== Bos taurus OMD Osteomodulin [G3X6Y4] ==

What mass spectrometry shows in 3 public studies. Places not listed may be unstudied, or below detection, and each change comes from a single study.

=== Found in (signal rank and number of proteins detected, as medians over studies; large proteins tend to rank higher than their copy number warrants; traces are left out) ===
long bone — rank 29 of 90 (1 study)

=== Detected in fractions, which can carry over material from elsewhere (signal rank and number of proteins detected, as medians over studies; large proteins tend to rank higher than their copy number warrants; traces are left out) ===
bone, guanidine HCl extract — rank 17 of 620 (1 study)
bone, hydroxylamine extract of residue — rank 13 of 290 (1 study)
bone, hydroxylamine extract — rank 19 of 410 (1 study)

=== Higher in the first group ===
small extracellular vesicles isolated by ultracentrifugation from foetal bovine serum | heat inactivation after EV depletion vs no heat inactivation | 2.1-fold (n=3)